Ribosomal protein RPS19 (TGGT1_212290), Toxoplasma gondii

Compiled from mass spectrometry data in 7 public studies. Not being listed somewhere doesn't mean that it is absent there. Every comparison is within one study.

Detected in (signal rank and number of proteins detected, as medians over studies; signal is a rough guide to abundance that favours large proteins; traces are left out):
* cultured cells  no. 190 of 2600 (1 study)
* tachyzoites  no. 370 of 4400 (3 studies, 160 to 580)

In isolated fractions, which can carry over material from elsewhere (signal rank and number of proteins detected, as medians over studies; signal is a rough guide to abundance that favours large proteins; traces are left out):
* tachyzoites, cytoskeleton  no. 80 of 980 (1 study)
* tachyzoites, exosomes  no. 75 of 320 (1 study)

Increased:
* Toxoplasma gondii infection vs uninfected — cultured human cells — quantified only in infected (n=6)